== Sm-like protein LSM3B (LSM3B) in Arabidopsis thaliana [Q9C6K5] ==

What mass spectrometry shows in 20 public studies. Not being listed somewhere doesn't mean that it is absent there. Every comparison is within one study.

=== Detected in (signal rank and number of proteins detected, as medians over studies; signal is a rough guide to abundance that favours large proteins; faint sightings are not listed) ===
  cultured cells: #1100 of 4700 (2 studies, 430 to 1700)
  root: #1600 of 6600 (5 studies, 820 to 3300)
  seed: #2000 of 7800 (1 study)
  leaf epidermis: #1500 of 3700 (1 study)
  leaf epidermis (Arabidopsis thaliana with Fusarium graminearum): #1700 of 3600 (1 study)
  seedling: #2500 of 6000 (6 studies, 1000 to 3400)
  whole plant: #2800 of 6500 (3 studies, 2000 to 6200)
  shoot: #3000 of 5300 (2 studies, 2300 to 3800)

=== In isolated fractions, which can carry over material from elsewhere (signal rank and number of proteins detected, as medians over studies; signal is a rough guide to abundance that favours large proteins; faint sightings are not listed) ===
  cell suspension culture, soluble fraction: #1100 of 6000 (1 study)

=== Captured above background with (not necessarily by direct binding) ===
  AtGRP7 RNA-bait pull-down vs empty beads [pull-downs with beads from nucleoplasmic protein extract of Arabidopsis thaliana]: 2.9-fold (n=4)